# Bacillus subtilis folB (Dihydroneopterin aldolase)

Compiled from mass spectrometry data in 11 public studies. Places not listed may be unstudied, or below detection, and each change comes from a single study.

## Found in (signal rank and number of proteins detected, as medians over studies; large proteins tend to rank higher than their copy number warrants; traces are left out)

• spores and germinating cells: rank 400 of 1500 (1 study)
• cultured cells: rank 540 of 1700 (7 studies, 340 to 910)
• pellicle biofilm: rank 750 of 2500 (1 study)
• spores: rank 850 of 1500 (2 studies, 820 to 880)

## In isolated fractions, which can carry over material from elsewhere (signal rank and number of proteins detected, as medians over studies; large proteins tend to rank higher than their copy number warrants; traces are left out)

• cultured cells, soluble fraction: rank 280 of 1700 (1 study)

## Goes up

• transition phase vs late exponential phase, ymcA deletion, in Bacillus subtilis 168 cells grown in LB: 1.7-fold (n=4)
• ymcA deletion vs (p)ppGpp0 parent, late exponential phase, in Bacillus subtilis 168 cells grown in LB: 1.6-fold (n=4)
• 20 h vs 8 h of biofilm growth, in pellicle biofilm of Bacillus subtilis NCIB 3610: 2.1-fold (n=3)
• 32 h vs 8 h of biofilm growth, in pellicle biofilm of Bacillus subtilis NCIB 3610: 2.5-fold (n=3)

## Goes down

• 3% ethanol (60 min) vs untreated, in Bacillus subtilis PY79 wild-type cells: 1.7-fold (n=3)